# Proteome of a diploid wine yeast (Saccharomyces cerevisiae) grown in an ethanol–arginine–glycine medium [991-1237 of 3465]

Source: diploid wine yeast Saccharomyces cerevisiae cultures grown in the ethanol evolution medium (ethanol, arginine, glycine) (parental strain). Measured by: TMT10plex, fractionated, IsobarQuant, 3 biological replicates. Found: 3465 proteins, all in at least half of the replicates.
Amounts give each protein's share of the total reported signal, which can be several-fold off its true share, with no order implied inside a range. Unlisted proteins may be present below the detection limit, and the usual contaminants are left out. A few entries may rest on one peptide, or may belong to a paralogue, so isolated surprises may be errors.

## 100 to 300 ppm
- AAC1 (ADP,ATP carrier protein 1) [P04710]
- ADH2 (Alcohol dehydrogenase 2) [P00331]
- ADR1 (Regulatory protein ADR1) [P07248]
- AHA1 (Hsp90 co-chaperone AHA1) [Q12449]
- AIF1 (Apoptosis-inducing factor 1) [P52923]
- AIM45 (Probable electron transfer flavoprotein subunit alpha, mitochondrial) [Q12480]
- APL5 (AP-3 complex subunit delta) [Q08951]
- ARC15 (Actin-related protein 2/3 complex subunit 5) [P40518]
- ARP3 (Actin-related protein 3) [P47117]
- ARP8 (Actin-like protein ARP8) [Q12386]
- ATG20 (Autophagy-related protein 20) [Q07528]
- ATG27 (Autophagy-related protein 27) [P46989]
- ATG44 (Mitofissin) [Q2V2P4]
- ATP11 (Protein ATP11, mitochondrial) [P32453]
- AVL9 (Late secretory pathway protein AVL9) [Q12500]
- BCK1 (Serine/threonine-protein kinase BCK1/SLK1/SSP31) [Q01389]
- BEM1 (Bud emergence protein 1) [P29366]
- BMH2 (Protein BMH2) [P34730]
- BRO1 (Vacuolar-sorting protein BRO1) [P48582]
- BRR2 (Pre-mRNA-splicing helicase BRR2) [P32639]
- BUD13 (Pre-mRNA-splicing factor CWC26) [P46947]
- BUD14 (Bud site selection protein 14) [P27637]
- BUD22 (Bud site selection protein 22) [Q04347]
- CCT7 (T-complex protein 1 subunit eta) [P42943]
- CDC10 (Cell division control protein 10) [P25342]
- CDC24 (Cell division control protein 24) [P11433]
- CDC28 (Cyclin-dependent kinase 1) [P00546]
- CHO2 (Phosphatidylethanolamine N-methyltransferase) [P05374]
- CIR2 (Probable electron transfer flavoprotein-ubiquinone oxidoreductase, mitochondrial) [Q08822]
- CNA1 (Serine/threonine-protein phosphatase 2B catalytic subunit A1) [P23287]
- COQ1 (Hexaprenyl pyrophosphate synthase, mitochondrial) [P18900]
- COQ11 (MIOREX complex component 2) [Q05892]
- COX5A (Cytochrome c oxidase subunit 5A, mitochondrial) [P00424]
- COX7 (Cytochrome c oxidase subunit 7, mitochondrial) [P10174]
- CRH1 (Congo red hypersensitive protein 1) [P53301]
- CRZ1 (Transcriptional regulator CRZ1) [P53968]
- CST6 (ATF/CREB activator 2) [P40535]
- CTR1 (Copper transport protein CTR1) [P49573]
- CYC3 (Holocytochrome-c synthase) [P06182]
- DBP7 (ATP-dependent RNA helicase DBP7) [P36120]
- DBP9 (ATP-dependent RNA helicase DBP9) [Q06218]
- DCS2 (Inactive diphosphatase DCS2) [Q12123]
- DIG1 (Down-regulator of invasive growth 1) [Q03063]
- DOA1 (Protein DOA1) [P36037]
- DRS1 (ATP-dependent RNA helicase DRS1) [P32892]
- EAF3 (Chromatin modification-related protein EAF3) [Q12432]
- EAF7 (Chromatin modification-related protein EAF7) [P53911]
- EFR3 (Protein EFR3) [Q03653]
- EHD3 (Small ribosomal subunit protein mS47) [P28817]
- ELP4 (Elongator complex protein 4) [Q02884]
- ENT2 (Epsin-2) [Q05785]
- ENV10 (SRP-independent targeting protein 2) [Q99382]
- ERV1 (Mitochondrial FAD-linked sulfhydryl oxidase ERV1) [P27882]
- EXG1 (Glucan 1,3-beta-glucosidase I/II) [P23776]
- FAA3 (Long-chain-fatty-acid--CoA ligase 3) [P39002]
- FET3 (Iron transport multicopper oxidase FET3) [P38993]
- FOX2 (Peroxisomal hydratase-dehydrogenase-epimerase) [Q02207]
- FPR1 (FK506-binding protein 1) [P20081]
- FYV4 (Small ribosomal subunit protein mS41) [P38783]
- GCD7 (Translation initiation factor eIF2B subunit beta) [P32502]
- GCS1 (ADP-ribosylation factor GTPase-activating protein GCS1) [P35197]
- GET1 (Golgi to ER traffic protein 1) [P53192]
- GID8 (GID complex subunit 8) [P40208]
- GIS2 (Zinc finger protein GIS2) [P53849]
- GND1 (6-phosphogluconate dehydrogenase, decarboxylating 1) [P38720]
- GPA2 (Guanine nucleotide-binding protein alpha-2 subunit) [P10823]
- GPD2 (Glycerol-3-phosphate dehydrogenase [NAD(+)] 2, mitochondrial) [P41911]
- GPP1 (Glycerol-1-phosphate phosphohydrolase 1) [P41277]
- GRX8 (Glutaredoxin-8) [Q05926]
- GSY1 (Glycogen [starch] synthase isoform 1) [P23337]
- GTT3 (Glutathione transferase 3) [P39996]
- GUK1 (Guanylate kinase) [P15454]
- HAM1 (Inosine triphosphate pyrophosphatase) [P47119]
- HEK2 (Heterogeneous nuclear rnp K-like protein 2) [P38199]
- HEM13 (Oxygen-dependent coproporphyrinogen-III oxidase) [P11353]
- HHO1 (Histone H1) [P53551]
- HIS6 (1-(5-phosphoribosyl)-5-[(5-phosphoribosylamino)methylideneamino] imidazole-4-carboxamide isomerase) [P40545]
- HPR1 (THO complex subunit HPR1) [P17629]
- HRP1 (Nuclear polyadenylated RNA-binding protein 4) [Q99383]
- HSF1 (Heat shock transcription factor) [P10961]
- HXK2 (Hexokinase-2) [P04807]
- IES1 (Ino eighty subunit 1) [P43579]
- IES2 (Ino eighty subunit 2) [P40154]
- IMD3 (Inosine-5'-monophosphate dehydrogenase 3) [P50095]
- IMP4 (U3 small nucleolar ribonucleoprotein protein IMP4) [P53941]
- KAP123 (Importin subunit beta-4) [P40069]
- KEX1 (Pheromone-processing carboxypeptidase KEX1) [P09620]
- KKQ8 (Probable serine/threonine-protein kinase KKQ8) [P36004]
- LHS1 (Heat shock protein 70 homolog LHS1) [P36016]
- LIP1 (Ceramide synthase subunit LIP1) [Q03579]
- LOA1 (Lysophosphatidic acid:oleoyl-CoA acyltransferase 1) [Q06508]
- LOC1 (60S ribosomal subunit assembly/export protein LOC1) [P43586]
- MAK5 (ATP-dependent RNA helicase MAK5) [P38112]
- MAP1 (Methionine aminopeptidase 1) [Q01662]
- MCM2 (DNA replication licensing factor MCM2) [P29469]
- MDM20 (N-terminal acetyltransferase B complex subunit MDM20) [Q12387]
- MET1 (Uroporphyrinogen-III C-methyltransferase) [P36150]
- MFT1 (THO complex subunit MFT1) [P33441]
- MGM1 (Dynamin-like GTPase MGM1, mitochondrial) [P32266]
- MHT1 (Homocysteine S-methyltransferase 1) [Q12525]
- MIX23 (Mitochondrial intermembrane space cysteine motif-containing protein MIX23) [P38162]
- MLC1 (Myosin light chain 1) [P53141]
- MON2 (Protein MON2) [P48563]
- MPD1 (Protein disulfide-isomerase MPD1) [Q12404]
- MRPL13 (Large ribosomal subunit protein mL50) [Q02204]
- MRPL16 (Large ribosomal subunit protein uL16m) [P38064]
- MRPL31 (Large ribosomal subunit protein mL60) [P14063]
- MRPL39 (Large ribosomal subunit protein bL33m) [P36533]
- MRPL4 (Large ribosomal subunit protein uL29m) [P36517]
- MRPL40 (Large ribosomal subunit protein uL24m) [P36534]
- MRPS35 (Small ribosomal subunit protein mS45) [P53292]
- MRPS5 (Small ribosomal subunit protein uS5m) [P33759]
- MTF2 (Mitochondrial translation factor 2) [P10849]
- NAR1 (Cytosolic Fe-S cluster assembly factor NAR1) [P23503]
- NAS6 (Probable 26S proteasome regulatory subunit p28) [P50086]
- NAT1 (N-terminal acetyltransferase A complex subunit NAT1) [P12945]
- NCL1 (Multisite-specific tRNA:(cytosine-C(5))-methyltransferase) [P38205]
- NDC1 (Nucleoporin NDC1) [P32500]
- NGG1 (SAGA complex subunit NGG1) [P32494]
- NOB1 (20S-pre-rRNA D-site endonuclease NOB1) [Q08444]
- NOP12 (Nucleolar protein 12) [Q08208]
- NOP15 (Ribosome biogenesis protein 15) [P53927]
- NOP4 (Nucleolar protein 4) [P37838]
- NST1 (Stress response protein NST1) [P53935]
- NUC1 (Mitochondrial nuclease) [P08466]
- OCT1 (Mitochondrial intermediate peptidase) [P35999]
- OMS1 (Methyltransferase OMS1, mitochondrial) [Q06668]
- PAA1 (Polyamine N-acetyltransferase 1) [Q12447]
- PAH1 (Phosphatidic acid phosphohydrolase 1) [P32567]
- PBR1 (Uncharacterized oxidoreductase YNL181W) [P53878]
- PEX11 (Peroxisomal membrane protein PMP27) [Q12462]
- PEX19 (Peroxisomal membrane protein import receptor PEX19) [Q07418]
- PHO2 (Regulatory protein PHO2) [P07269]
- PIK1 (Phosphatidylinositol 4-kinase PIK1) [P39104]
- POM152 (Nucleoporin POM152) [P39685]
- POT1 (3-ketoacyl-CoA thiolase, peroxisomal) [P27796]
- PRE10 (Probable proteasome subunit alpha type-7) [P21242]
- PRE5 (Proteasome subunit alpha type-6) [P40302]
- PRE7 (Proteasome subunit beta type-6) [P23724]
- PRP45 (Pre-mRNA-processing protein 45) [P28004]
- PRS1 (Ribose-phosphate pyrophosphokinase 1) [P32895]
- PUF2 (mRNA-binding protein PUF2) [Q12221]
- PUP1 (Proteasome subunit beta type-2) [P25043]
- PUS1 (tRNA pseudouridine synthase 1) [Q12211]
- RAS1 (Ras-like protein 1) [P01119]
- RDI1 (Rho GDP-dissociation inhibitor) [Q12434]
- RFC3 (Replication factor C subunit 3) [P38629]
- RGI1 (Respiratory growth induced protein 1) [P40043]
- RLI1 (Translation initiation factor RLI1) [Q03195]
- RPA43 (DNA-directed RNA polymerase I subunit RPA43) [P46669]
- RPL15A (Large ribosomal subunit protein eL15A) [P05748]
- RPL23A (Large ribosomal subunit protein uL14A) [P0CX41]
- RPL24B (Large ribosomal subunit protein eL24B) [P24000]
- RPL27A (Large ribosomal subunit protein eL27A) [P0C2H6]
- RPL30 (Large ribosomal subunit protein eL30) [P14120]
- RPL36B (Large ribosomal subunit protein eL36B) [O14455]
- RPN3 (26S proteasome regulatory subunit RPN3) [P40016]
- RPN6 (26S proteasome regulatory subunit RPN6) [Q12377]
- RPP1A (Large ribosomal subunit protein P1A) [P05318]
- RPS13 (Small ribosomal subunit protein uS15) [P05756]
- RPS1A (Small ribosomal subunit protein eS1A) [P33442]
- RPS1B (Small ribosomal subunit protein eS1B) [P23248]
- RRP3 (ATP-dependent rRNA helicase RRP3) [P38712]
- RSC58 (Chromatin structure-remodeling complex protein RSC58) [Q07979]
- RSC8 (Chromatin structure-remodeling complex protein RSC8) [P43609]
- RSC9 (Chromatin structure-remodeling complex subunit RSC9) [Q03124]
- RSM18 (Small ribosomal subunit protein bS18m) [P40033]
- RSM25 (Small ribosomal subunit protein mS23) [P40496]
- SAM3 (S-adenosylmethionine permease SAM3) [Q08986]
- SAP155 (SIT4-associating protein SAP155) [P43612]
- SCL1 (Proteasome subunit alpha type-1) [P21243]
- SCO1 (Protein SCO1, mitochondrial) [P23833]
- SDS23 (Protein SDS23) [P53172]
- SEC27 (Coatomer subunit beta') [P41811]
- SEC4 (Ras-related protein SEC4) [P07560]
- SEC53 (Phosphomannomutase) [P07283]
- SEN1 (Helicase SEN1) [Q00416]
- SET2 (Histone-lysine N-methyltransferase, H3 lysine-36 specific) [P46995]
- SHE3 (SWI5-dependent HO expression protein 3) [P38272]
- SIL1 (Nucleotide exchange factor SIL1) [Q08199]
- SIN3 (Transcriptional regulatory protein SIN3) [P22579]
- SIR3 (Regulatory protein SIR3) [P06701]
- SMB1 (Small nuclear ribonucleoprotein-associated protein B) [P40018]
- SMC3 (Structural maintenance of chromosomes protein 3) [P47037]
- SMI1 (Cell wall assembly regulator SMI1) [P32566]
- SNT1 (Probable DNA-binding protein SNT1) [P25357]
- SPT7 (SAGA complex subunit SPT7) [P35177]
- SSO1 (Protein SSO1) [P32867]
- SSU1 (Sulfite efflux pump SSU1) [P41930]
- STE20 (Serine/threonine-protein kinase STE20) [Q03497]
- STF2 (ATPase-stabilizing factor 15 kDa protein) [P16965]
- STH1 (Nuclear protein STH1/NPS1) [P32597]
- SVL3 (Styryl dye vacuolar localization protein 3) [Q03088]
- SWA2 (Auxilin-like clathrin uncoating factor SWA2) [Q06677]
- TAF1 (Transcription initiation factor TFIID subunit 1) [P46677]
- TAF7 (Transcription initiation factor TFIID subunit 7) [Q05021]
- TAP42 (Type 2A phosphatase-associated protein 42) [Q04372]
- TCO89 (Target of rapamycin complex 1 subunit TCO89) [Q08921]
- TDA3 (Putative oxidoreductase TDA3) [P38758]
- TGL4 (Triacylglycerol lipase 4) [P36165]
- THO2 (THO complex subunit 2) [P53552]
- TMA64 (Translation machinery-associated protein 64) [Q04600]
- TMA7 (Translation machinery-associated protein 7) [Q3E764]
- TMC1 (AN1-type zinc finger protein TMC1) [Q08422]
- TPA1 (Prolyl 3,4-dihydroxylase TPA1) [P40032]
- TSR1 (Ribosome biogenesis protein TSR1) [Q07381]
- TSR4 (20S rRNA accumulation protein 4) [P25040]
- TYW1 (S-adenosyl-L-methionine-dependent tRNA 4-demethylwyosine synthase) [Q08960]
- UBA4 (Adenylyltransferase and sulfurtransferase UBA4) [P38820]
- UBP1 (Ubiquitin carboxyl-terminal hydrolase 1) [P25037]
- UBP3 (Ubiquitin carboxyl-terminal hydrolase 3) [Q01477]
- UBX5 (UBX domain-containing protein 5) [Q06682]
- UFD2 (E4 ubiquitin-protein ligase UFD2) [P54860]
- ULP1 (Ubiquitin-like-specific protease 1) [Q02724]
- URA3 (Orotidine 5'-phosphate decarboxylase) [P03962]
- URA6 (Uridylate kinase) [P15700]
- UTP11 (U3 small nucleolar RNA-associated protein 11) [P34247]
- UTP22 (U3 small nucleolar RNA-associated protein 22) [P53254]
- UTP25 (U3 small nucleolar RNA-associated protein 25) [P40498]
- VID27 (Vacuolar import and degradation protein 27) [P40157]
- VID30 (GID complex subunit 1) [P53076]
- VOA1 (V0 assembly protein 1) [P53262]
- VPS4 (Vacuolar protein sorting-associated protein 4) [P52917]
- VRP1 (Verprolin) [P37370]
- YAP1 (AP-1-like transcription factor YAP1) [P19880]
- YBR225W (Uncharacterized protein YBR225W) [P38321]
- YBR230W-A (Uncharacterized protein YBR230W-A) [Q3E762]
- YDJ1 (Mitochondrial protein import protein MAS5) [P25491]
- YDR239C (Uncharacterized protein YDR239C) [Q03780]
- YFR006W (Uncharacterized peptidase YFR006W) [P43590]
- YGP1 (Protein YGP1) [P38616]
- YGR237C (Uncharacterized protein YGR237C) [P50089]
- YIL108W (Putative zinc metalloproteinase YIL108W) [P40483]
- YKR018C (IML2-like protein YKR018C) [P36114]
- YLR177W (Uncharacterized protein YLR177W) [Q06251]
- YMC1 (Mitochondrial glycine transporter YMC1) [P32331]
- YML6 (Large ribosomal subunit protein uL4m) [P51998]
- YMR074C (Uncharacterized protein YMR074C) [Q04773]
- YMR099C (Glucose-6-phosphate 1-epimerase) [Q03161]
- YMR315W (Uncharacterized protein YMR315W) [Q04869]
- YNL134C (Uncharacterized protein YNL134C) [P53912]
- YNL194C (Uncharacterized plasma membrane protein YNL194C) [P40169]
- YPI1 (Type 1 phosphatases regulator YPI1) [P43587]
- YRB1 (Ran-specific GTPase-activating protein 1) [P41920]
- YSC84 (Protein YSC84) [P32793]
- YTM1 (Ribosome biogenesis protein YTM1) [Q12024]
- ZPR1 (Zinc finger chaperone ZPR1) [P53303]